Protein content of deyolked whole wild-type zebrafish larvae (rows 1–265 of 1327)

Wild-type zebrafish larvae were deyolked and lysed whole, so the measured proteome mixes every tissue of the young fish. Yolk was removed first because its abundant storage proteins would otherwise swamp the measurement.

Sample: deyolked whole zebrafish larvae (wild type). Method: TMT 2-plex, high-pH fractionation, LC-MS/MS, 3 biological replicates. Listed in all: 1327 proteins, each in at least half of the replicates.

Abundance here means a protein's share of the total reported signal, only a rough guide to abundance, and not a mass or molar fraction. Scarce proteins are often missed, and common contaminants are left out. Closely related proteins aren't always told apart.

• ttnb – Titin, tandem duplicate 1; 61000 ppm
• ttna – Titin, tandem duplicate 2; 48000 ppm
• myhz1.3 – Myosin, heavy polypeptide 1.3, skeletal muscle; 42000 ppm
• neb – Nebulin; 24000 ppm
• apobb – Apolipoprotein Bb, tandem duplicate 1; 17000 ppm
• atp2a1 – Calcium-transporting ATPase; 15000 ppm
• smyhc1 – Slow myosin heavy chain 1; 12000 ppm
• tpma – Tropomyosin alpha-1 chain; 11000 ppm
• actc1b – Actin, alpha 1, skeletal muscle; 9900 ppm
• actn3a – Actinin alpha 3a; 8000 ppm
• crybb1 – Beta B1-crystallin; 7000 ppm
• zgc:114037; 6500 ppm
• spna2 – Spectrin alpha, non-erythrocytic 1; 6200 ppm
• eef2b – Elongation factor 2b; 6200 ppm
• mybphb – Myosin-binding protein Hb; 5800 ppm
• mylpfa – Myosin regulatory light chain 2, skeletal muscle isoform A; 5700 ppm
• hspa8 – Heat shock cognate 71 kDa protein; 5700 ppm
• myl1 – Myosin, light chain 1, alkali; skeletal, fast; 5600 ppm
• atp5a1 – ATP synthase subunit alpha; 5400 ppm
• ckma – Creatine kinase, muscle a; 5300 ppm
• desma – Desmin a; 5300 ppm
• matn4 – Matrilin-4; 4900 ppm
• crybb1l1 – Crystallin, beta B1,-like 1; 4800 ppm
• wu:fe37d09 – Histone H4; 4700 ppm
• mylz3 – Fast skeletal muscle myosin light polypeptide 3; 4700 ppm
• myhz1.1 – Myosin, heavy polypeptide 1.1, skeletal muscle; 4400 ppm
• hsp90ab1 – Heat shock protein HSP 90-beta; 4100 ppm
• CR847973.1 – Myomesin 2a; 4100 ppm
• apoba – Apolipoprotein Ba; 4100 ppm
• naca – Nascent polypeptide-associated complex subunit alpha; 4000 ppm
• aldoaa – Fructose-bisphosphate aldolase; 3900 ppm
• slc25a3b – Solute carrier family 25 (mitochondrial carrier; 3900 ppm
• atp1a1 – Sodium/potassium-transporting ATPase subunit alpha; 3800 ppm
• slc25a4 – Solute carrier family 25 (Mitochondrial carrier adenine nucleotide translocator), member 4; 3800 ppm
• rps3 – Ribosomal protein S3; 3700 ppm
• mybpc2b – Myosin-binding protein C, fast type b; 3700 ppm
• apoa1a – Apolipoprotein A-Ia; 3600 ppm
• myom1a – Myomesin 1a (skelemin); 3600 ppm
• ckmb – Ckmb protein; 3500 ppm
• krt8 – Keratin, type II cytoskeletal 8; 3400 ppm
• eef1a – Elongation factor 1-alpha; 3300 ppm
• pvalb2 – Parvalbumin-2; 3300 ppm
• tubb4b – Tubulin beta chain; 3200 ppm
• nnt – Nicotinamide nucleotide transhydrogenase; 3200 ppm
• rpl7a – Ribosomal protein L7a; 3000 ppm
• zgc:113984 – Histone H3.2; 2900 ppm
• tuba8l4 – Tubulin alpha chain; 2900 ppm
• rps2 – Ribosomal protein S2; 2800 ppm
• LOC560910 – Si:dkey-261m9.12; 2800 ppm
• lmnb2 – Lamin B2; 2800 ppm
• atp5b – ATP synthase subunit beta; 2800 ppm
• cox4i1 – Cytochrome c oxidase subunit 4I1; 2800 ppm
• myhz2 – Myosin, heavy polypeptide 2, fast muscle-specific; 2800 ppm
• pdia3 – Protein disulfide-isomerase; 2700 ppm
• igf2bp1 – Insulin-like growth factor 2 mRNA-binding protein 1; 2700 ppm
• hsp90b1 – Chaperone protein GP96; 2700 ppm
• hnrnpab – Heterogeneous nuclear ribonucleoprotein A/B; 2700 ppm
• pygma – Alpha-1,4 glucan phosphorylase; 2600 ppm
• tnnc2 – Troponin C type 2 (fast); 2600 ppm
• hadhab – Hydroxyacyl-CoA dehydrogenase trifunctional multienzyme complex subunit alpha b; 2600 ppm
• rps8 – Small ribosomal subunit protein eS8; 2600 ppm
• rpl34 – Large ribosomal subunit protein eL34; 2500 ppm
• mdh2 – Malate dehydrogenase; 2500 ppm
• rpl4 – Ribosomal protein L4; 2500 ppm
• hp1bp3 – Heterochromatin protein 1,-binding protein 3; 2400 ppm
• eef1g – Elongation factor 1-gamma; 2400 ppm
• vdac2 – Vdac2 protein; 2400 ppm
• cct5 – T-complex protein 1 subunit epsilon; 2400 ppm
• rps19 – Ribosomal protein S19; 2400 ppm
• p4hb – Protein disulfide-isomerase; 2400 ppm
• gnb2l1 – Small ribosomal subunit protein RACK1; 2400 ppm
• si:ch211-150d5.2 – Myosin, heavy chain 9b, non-muscle; 2400 ppm
• vcp – Transitional endoplasmic reticulum ATPase; 2400 ppm
• syncrip – Synaptotagmin-binding, cytoplasmic RNA-interacting protein; 2400 ppm
• slc25a5 – Solute carrier family 25 (mitochondrial carrier; 2300 ppm
• rplp0 – Large ribosomal subunit protein uL10; 2300 ppm
• rpl7 – Ribosomal protein L7; 2300 ppm
• gfap – Glial fibrillary acidic protein; 2200 ppm
• postnb – Periostin, osteoblast-specific factor b; 2200 ppm
• hspd1 – Heat shock 60 protein 1; 2200 ppm
• ywhah – Tyrosine 3-monooxygenase/tryptophan 5-monooxygenase activation protein, eta polypeptide; 2200 ppm
• ndufa4l – NADH dehydrogenase (Ubiquinone) 1 alpha subcomplex 4, like; 2200 ppm
• cct3 – T-complex protein 1 subunit gamma; 2200 ppm
• zgc:66286 – Atrial myosin light chain; 2100 ppm
• col1a2 – Collagen, type I, alpha 2; 2100 ppm
• cyt1 – Type I cytokeratin; 2100 ppm
• srl – Sarcalumenin; 2100 ppm
• ncl – Nucleolin; 2100 ppm
• gapdh – Glyceraldehyde-3-phosphate dehydrogenase; 2100 ppm
• rps4x – Small ribosomal subunit protein eS4; 2100 ppm
• rps3a – Small ribosomal subunit protein eS1; 2100 ppm
• eno3 – Enolase 1, (Alpha); 2100 ppm
• atp5o – ATP synthase oligomycin sensitivity conferral protein; 2100 ppm
• hspa5 – Heat shock protein 5; 2100 ppm
• cct8 – Cct8 protein; 2100 ppm
• zgc:86723 – Crystallin, gamma M2d9; 2000 ppm
• A0A2R8Q449 – Uncharacterized protein; 2000 ppm
• krt18 – Keratin, type I cytoskeletal 18; 2000 ppm
• rps9 – Ribosomal protein S9; 2000 ppm
• vdac3 – Voltage-dependent anion channel 3; 2000 ppm
• cryba2a – Beta A2-crystallin; 1900 ppm
• serbp1a – SERPINE1 mRNA binding protein 1; 1900 ppm
• zgc:163061 – Histone H1; 1900 ppm
• cltcb – Clathrin heavy chain; 1900 ppm
• rpl15 – Ribosomal protein L15; 1900 ppm
• mylpfb – Myosin regulatory light chain 2, skeletal muscle isoform B; 1900 ppm
• rpl18a – Large ribosomal subunit protein eL20; 1900 ppm
• atp2a1l – Calcium-transporting ATPase; 1900 ppm
• rpl14 – Ribosomal protein L14; 1800 ppm
• rpl17 – Ribosomal protein L17; 1800 ppm
• phb2 – Prohibitin 2; 1800 ppm
• rps15a – Small ribosomal subunit protein uS8; 1800 ppm
• col12a1a – Collagen, type XII, alpha 1a; 1800 ppm
• vdac1 – Vdac1 protein; 1800 ppm
• pabpc1a – Polyadenylate-binding protein 1A; 1700 ppm
• ilf3 – Interleukin enhancer-binding factor 3 homolog; 1700 ppm
• rpl6 – Ribosomal protein L6; 1700 ppm
• rpl13a – Ribosomal protein L13a; 1700 ppm
• ppiaa – Peptidyl-prolyl cis-trans isomerase; 1700 ppm
• nme2b.2 – Nucleoside diphosphate kinase; 1700 ppm
• hnrpl – Heterogeneous nuclear ribonucleoprotein L; 1700 ppm
• marcksl1b – MARCKS-related protein 1-B; 1700 ppm
• eif4a1a – Eukaryotic translation initiation factor 4A, isoform 1A; 1700 ppm
• khdrbs1a – KH domain-containing, RNA-binding, signal transduction-associated 1a; 1700 ppm
• sfpq – Splicing factor proline/glutamine-rich; 1600 ppm
• crygnb – Gamma-crystallin N-B; 1600 ppm
• prdx2 – Peroxiredoxin 2; 1600 ppm
• sptbn1 – Spectrin beta chain; 1600 ppm
• rplp2l – Ribosomal protein, large P2,-like; 1600 ppm
• rps11 – Ribosomal protein S11; 1600 ppm
• cct7 – T-complex protein 1 subunit eta; 1600 ppm
• rpl24 – Large ribosomal subunit protein eL24; 1600 ppm
• hsp90a.1 – Heat shock protein HSP 90-alpha 1; 1600 ppm
• aco2 – Aconitate hydratase, mitochondrial; 1600 ppm
• stip1 – Stress-induced phosphoprotein 1; 1600 ppm
• rpl28 – Ribosomal protein L28; 1500 ppm
• cirbp – Cirbp protein; 1500 ppm
• ndufs1 – INO80 complex subunit D-B; 1500 ppm
• hbae1 – Embryonic alpha globin e1; 1500 ppm
• rpl3 – Ribosomal protein L3; 1500 ppm
• crygm2d10 – Crystallin, gamma M2d10; 1500 ppm
• actba/actbb – Actin, cytoplasmic 1; 1500 ppm
• rpl13 – Large ribosomal subunit protein eL13; 1500 ppm
• pkmb – Pyruvate kinase; 1500 ppm
• idh2 – Isocitrate dehydrogenase 2 (NADP+), mitochondrial; 1500 ppm
• glud1b – Glutamate dehydrogenase 1; 1500 ppm
• ampd1 – AMP deaminase; 1400 ppm
• h1l1 – Histone H1; 1400 ppm
• atp5f1 – ATP synthase peripheral stalk-membrane subunit b; 1400 ppm
• h2afy2 – Core histone macro-H2A; 1400 ppm
• ppib – Peptidyl-prolyl cis-trans isomerase; 1400 ppm
• tpt1 – Translationally-controlled tumor protein homolog; 1400 ppm
• rps25 – Small ribosomal subunit protein eS25; 1400 ppm
• tnnt3b – Tnnt3b protein; 1400 ppm
• col1a1b – Collagen, type I, alpha 1b; 1400 ppm
• myoz1b – Myozenin 1b; 1400 ppm
• ldhba – L-lactate dehydrogenase B-A chain; 1400 ppm
• si:ch211-251b21.1 – Glutamate receptor; 1400 ppm
• flot2a – Flotillin-2a; 1400 ppm
• tpm2 – Tropomyosin 2 (beta); 1400 ppm
• rps6 – 40S ribosomal protein S6; 1300 ppm
• gnb1 – Guanine nucleotide-binding protein G(I)/G(S)/G(T) subunit beta-1; 1300 ppm
• pdia4 – Protein disulfide-isomerase A4; 1300 ppm
• cct4 – T-complex protein 1 subunit delta; 1300 ppm
• elavl1 – ELAV-like protein; 1300 ppm
• histh1l – Histone H1-like; 1300 ppm
• hmgb2a – High mobility group box 2a; 1300 ppm
• atp1a3a – Sodium/potassium-transporting ATPase subunit alpha; 1300 ppm
• tcp1 – T-complex 1; 1300 ppm
• FP085405.1 – Heterogeneous nuclear ribonucleoprotein U-like 1 like; 1300 ppm
• uqcrb – Cytochrome b-c1 complex subunit 7; 1300 ppm
• hnrnpub – Heterogeneous nuclear ribonucleoprotein Ub; 1300 ppm
• eef1b2 – Eukaryotic translation elongation factor 1 beta 2; 1300 ppm
• rps18 – Small ribosomal subunit protein uS13; 1300 ppm
• eif3a – Eukaryotic translation initiation factor 3 subunit A; 1300 ppm
• hspa9 – Heat shock protein 9; 1300 ppm
• myl10 – Myosin, light chain 10, regulatory; 1300 ppm
• rpn1 – Dolichyl-diphosphooligosaccharide--protein glycosyltransferase subunit 1; 1300 ppm
• apoa4 – Apolipoprotein A-IV b, tandem duplicate 1; 1200 ppm
• zgc:112425 – Cold-inducible RNA-binding protein a; 1200 ppm
• sec61al1/sec61al2 – Protein transport protein Sec61 subunit alpha-like 1; 1200 ppm
• pdha1a – Pyruvate dehydrogenase E1 component subunit alpha; 1200 ppm
• atp5c1 – ATP synthase subunit gamma; 1200 ppm
• cap1 – Adenylyl cyclase-associated protein; 1200 ppm
• rpl5b – Ribosomal protein L5b; 1200 ppm
• lmnb1 – Lamin B1; 1200 ppm
• tpm3 – Tropomyosin 3; 1200 ppm
• rbm4.3 – RNA-binding motif protein 4.3; 1200 ppm
• atp5h – ATP synthase subunit d, mitochondrial; 1200 ppm
• khdrbs1b – KH domain-containing, RNA-binding, signal transduction-associated 1b; 1200 ppm
• akap8l – A kinase (PRKA) anchor protein 8-like; 1200 ppm
• rps24 – 40S ribosomal protein S24; 1200 ppm
• eprs – Glutamyl-prolyl-tRNA synthetase; 1200 ppm
• capzb – Capping actin protein of muscle Z-line subunit beta; 1100 ppm
• tnnt3a – Fast skeletal muscle troponin T; 1100 ppm
• hnrnpm – Heterogeneous nuclear ribonucleoprotein M; 1100 ppm
• apoc1l – Apolipoprotein C-I; 1100 ppm
• wu:fb80c09 – Uncharacterized protein; 1100 ppm
• rps16 – Ribosomal protein S16; 1100 ppm
• canx – Calnexin; 1100 ppm
• ddx5 – DEAD (Asp-Glu-Ala-Asp) box helicase 5; 1100 ppm
• atp5j – ATP synthase-coupling factor 6, mitochondrial; 1100 ppm
• hbbe1 – Embryonic 1 beta-globin; 1100 ppm
• fbn2b – Fibrillin 2b; 1100 ppm
• h2ax – Histone H2AX; 1100 ppm
• col12a1b – Collagen, type XII, alpha 1b; 1100 ppm
• rpl23a – Ribosomal protein L23a; 1100 ppm
• zgc:110425; 1100 ppm
• rps5 – Ribosomal protein S5; 1100 ppm
• rpsa – Small ribosomal subunit protein uS2; 1100 ppm
• rpl8 – Large ribosomal subunit protein uL2; 1100 ppm
• apoeb – Apolipoprotein Eb; 1100 ppm
• ryr1b – Ryanodine receptor 1b (skeletal); 1100 ppm
• A0A2R8RRY0 – Uncharacterized protein; 1100 ppm
• apoa2 – Apolipoprotein A-II; 1100 ppm
• vtg2 – Vitellogenin 2; 1000 ppm
• tuba1a – Tubulin alpha chain; 1000 ppm
• zgc:77052 – Heterogeneous nuclear ribonucleoprotein A/Bb; 1000 ppm
• nono – Non-POU domain-containing, octamer-binding; 1000 ppm
• pvalb1 – Parvalbumin 1; 1000 ppm
• ywhaqb – Tryosine 3-monooxygenase/tryptophan 5-monooxygenase activation protein, zeta polypeptide; 1000 ppm
• matn3a – Matrilin 3a; 1000 ppm
• phb – Prohibitin; 1000 ppm
• zgc:161979 – Antifreeze protein type IV; 1000 ppm
• mdh1a – Malate dehydrogenase; 1000 ppm
• ywhabb – 14-3-3 protein beta/alpha-B; 1000 ppm
• tnni2a.4 – Fast muscle troponin I; 1000 ppm
• myom1b – Myomesin 1b; 1000 ppm
• hmgn1a – Non-histone chromosomal protein HMG-14A-like; 1000 ppm
• rplp2 – Ribosomal protein, large P2; 990 ppm
• serpinh1b – Serpin peptidase inhibitor, clade H (heat shock protein 47), member 1b; 990 ppm
• atp1a1b – Sodium/potassium-transporting ATPase subunit alpha; 990 ppm
• ran – GTP-binding nuclear protein Ran; 990 ppm
• apoa1b – Apolipoprotein A-Ib; 990 ppm
• cct6a – Chaperonin-containing TCP1, subunit 6A (zeta 1); 980 ppm
• crygmxl2 – Crystallin, gamma MX,-like 2; 980 ppm
• hadhb – Hydroxyacyl-CoA dehydrogenase trifunctional multienzyme complex subunit beta; 970 ppm
• rpl10a – Large ribosomal subunit protein uL1; 970 ppm
• cryba4 – Beta A4-crystallin; 970 ppm
• rpl12 – 60S ribosomal protein L12; 960 ppm
• aldoab – Fructose-bisphosphate aldolase; 960 ppm
• crybb1l2 – Crystallin, beta B1,-like 2; 960 ppm
• rps12 – 40S ribosomal protein S12; 960 ppm
• ppp2r1a – Protein phosphatase 2, regulatory subunit A, beta a; 960 ppm
• ranbp1 – RAN-binding protein 1; 950 ppm
• dlst – Dihydrolipoamide S-succinyltransferase; 950 ppm
• rab1ba – ZRAB1B, member RAS oncogene family a; 950 ppm
• psmc1a – Proteasome (Prosome, macropain) 26S subunit, ATPase, 1a; 950 ppm
• eif2s2 – Eukaryotic translation initiation factor 2, subunit 2 beta; 950 ppm
• rpl23 – Large ribosomal subunit protein uL14; 940 ppm
• plecb – Plectin b; 940 ppm
• ddost – Dolichyl-diphosphooligosaccharide--protein glycosyltransferase 48 kDa subunit; 940 ppm
• top1l – DNA topoisomerase I,-like; 940 ppm
• rpl11 – 60S ribosomal protein L11; 920 ppm
• rps13 – Ribosomal protein S13; 910 ppm
• hnrnpa0a – Heterogeneous nuclear ribonucleoprotein A0a; 910 ppm
• calr3b – Calreticulin 3b; 900 ppm
• actn3b – Actinin alpha 3b; 890 ppm
• psma4 – Proteasome subunit alpha type; 890 ppm
• hspa4b – Heat shock protein 4; 890 ppm
• psma3 – Proteasome subunit alpha type; 880 ppm
• rtn1a – Reticulon; 880 ppm
• hmga1a – High mobility group AT-hook 1a; 880 ppm
• col1a1a – Collagen, type I, alpha 1a; 870 ppm
• eif3l – Eukaryotic translation initiation factor 3 subunit L; 870 ppm

Skeletal muscle proteins lead the list, including titin, nebulin, fast and slow myosin heavy chains, the SERCA pump atp2a1, tropomyosin and skeletal actin, because trunk muscle makes up much of a larva's body. Lens beta-crystallins and the yolk-syncytial apolipoproteins are also prominent. Because intensity sums favour proteins that yield many peptides, giant proteins such as titin and nebulin probably rank higher than their molar amounts would justify.